== Pseudomonas aeruginosa PA4131 – Probable iron-sulfur protein ==

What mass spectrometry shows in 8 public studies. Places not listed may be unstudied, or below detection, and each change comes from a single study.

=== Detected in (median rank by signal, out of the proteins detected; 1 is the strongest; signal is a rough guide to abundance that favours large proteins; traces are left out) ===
cultured cells | rank 430 of 3500 (6 studies, 260 to 1600)
cultured cells (Pseudomonas aeruginosa with Pseudomonas phage WCHPA-P1) | rank 680 of 3400 (1 study)
cultured cells (Pseudomonas aeruginosa with Pseudomonas phage phiKZ) | rank 1500 of 3300 (1 study)

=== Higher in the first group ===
Pseudomonas aeruginosa clinical isolate LESB58 grown in cation-adjusted Mueller-Hinton broth; carbenicillin (4 h) vs untreated 4 h control: 1.6-fold (n=4)
Pseudomonas aeruginosa clinical isolate LESB58 grown in cation-adjusted Mueller-Hinton broth; piperacillin (4 h) vs untreated 4 h control: 1.5-fold (n=4)

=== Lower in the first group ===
Pseudomonas aeruginosa cultured in LB medium to early stationary phase; oxaborole-resistant mutant 10 vs wild type: 2.1-fold (n=4)
Pseudomonas aeruginosa cultured in LB medium to early stationary phase; oxaborole-resistant mutant 11 vs wild type: 2.7-fold (n=4)